# Glyceraldehyde-3-phosphate dehydrogenase (gap) in Pseudomonas aeruginosa [P27726]

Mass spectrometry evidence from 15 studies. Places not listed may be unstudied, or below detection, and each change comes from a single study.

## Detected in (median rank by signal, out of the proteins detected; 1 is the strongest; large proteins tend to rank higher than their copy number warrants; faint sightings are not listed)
• cultured cells (Pseudomonas aeruginosa with Pseudomonas phage phiKZ); #390 of 3000 (2 studies, 300 to 480)
• cultured cells; #430 of 2800 (11 studies, middle half 260 to 470)
• intracellular in epithelial cells (Pseudomonas aeruginosa with Homo sapiens); #660 of 4200 (1 study)
• cultured cells (Pseudomonas aeruginosa with Pseudomonas phage WCHPA-P1); #790 of 3400 (1 study)

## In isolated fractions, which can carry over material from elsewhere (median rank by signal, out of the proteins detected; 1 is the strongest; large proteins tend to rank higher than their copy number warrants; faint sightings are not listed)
• cultured cells, membranes; #710 of 3600 (1 study)
• cultured cells, extracellular vesicles; #530 of 1800 (1 study)

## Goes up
• oxaborole-resistant mutant 5 vs wild type [Pseudomonas aeruginosa cultured in LB medium to early stationary phase]: 1.7× (n=4)
• oxaborole-resistant mutant 7 vs wild type [Pseudomonas aeruginosa cultured in LB medium to early stationary phase]: 1.7× (n=4)
• oxaborole-resistant mutant 10 vs wild type [Pseudomonas aeruginosa cultured in LB medium to early stationary phase]: 1.5× (n=4)
• oxaborole-resistant mutant 11 vs wild type [Pseudomonas aeruginosa cultured in LB medium to early stationary phase]: 1.7× (n=4)

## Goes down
• carbenicillin (4 h) vs untreated 4 h control [Pseudomonas aeruginosa clinical isolate LESB58 grown in cation-adjusted Mueller-Hinton broth]: 1.9× (n=4)